# 5570080 – Charged multivesicular body protein 2a in Aedes aegypti

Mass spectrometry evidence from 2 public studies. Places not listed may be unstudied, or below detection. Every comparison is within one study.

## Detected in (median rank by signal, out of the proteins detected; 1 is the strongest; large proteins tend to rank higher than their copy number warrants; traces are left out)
testis (Aedes aegypti with Wolbachia pipientis): #1300 of 2400 (1 study)
midgut: #1400 of 2900 (1 study)

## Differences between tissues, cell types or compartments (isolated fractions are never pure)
Aedes aegypti; early embryo vs testis: quantified only in testis (n=3)